**Danio rerio Regulator of complement activation group 2 gene 1 (rca2.1)**

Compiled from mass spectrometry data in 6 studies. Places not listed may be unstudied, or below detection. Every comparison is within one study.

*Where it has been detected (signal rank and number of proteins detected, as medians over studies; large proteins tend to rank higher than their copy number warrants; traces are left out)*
• eye  rank 1200 of 2700 (1 study)
• PAC2 cells  rank 2200 of 6400 (1 study)
• embryo  rank 2500 of 5700 (2 studies, 1400 to 3600)
• ventricle  rank 2400 of 5000 (1 study)
• atrium  rank 2800 of 5300 (1 study)
• larval trunk  rank 3600 of 5700 (1 study)